== NOA1 NO-associated protein 1, chloroplastic/mitochondrial in Arabidopsis thaliana [Q66GP9] ==

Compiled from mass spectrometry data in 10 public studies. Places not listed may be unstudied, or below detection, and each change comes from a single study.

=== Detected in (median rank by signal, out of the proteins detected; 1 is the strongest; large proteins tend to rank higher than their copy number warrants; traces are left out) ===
* seedling	#2400 of 5500 (4 studies, 1900 to 3100)
* whole plant	#4800 of 7600 (2 studies, 2800 to 6700)

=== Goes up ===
* seedlings of Arabidopsis thaliana Col-0 | clpc1 mutant vs wild type | 5× (n=3)
* seedlings of Arabidopsis thaliana Col-0 | gun1-101 clpc1 double mutant (20 days) vs wild type (11 days) | 4.5× (n=3)
* whole seedlings of Arabidopsis thaliana Col-0 grown 3 days in the dark | 24 h white light vs 0 h (etiolated) | 1.8× (n=3)
* whole seedlings of Arabidopsis thaliana Col-0 grown 3 days in the dark | 72 h white light vs 0 h (etiolated) | 1.7× (n=3)
* shoots of 14-day-old Arabidopsis thaliana seedlings grown on MS Gelzan plates | proUBQ10::sfGFP-MfnG (OMY-producing) vs wild type | 1.7× (n=3)

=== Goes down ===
* leaves of 28-day-old Arabidopsis thaliana plants | pNHP2 line vs wild type | quantified only in Wild type (n=3)
* Arabidopsis thaliana Col-0 plants | carbon starvation vs control with carbon | 1.8× (n=4)
* Arabidopsis thaliana plants | nitrogen starvation vs control with nitrogen, in atg7 knockout | quantified only in atg7 control (n=4)
* Arabidopsis thaliana plants | nitrogen starvation vs control with nitrogen, in atg8 nine-gene mutant | quantified only in atg8 control (n=4)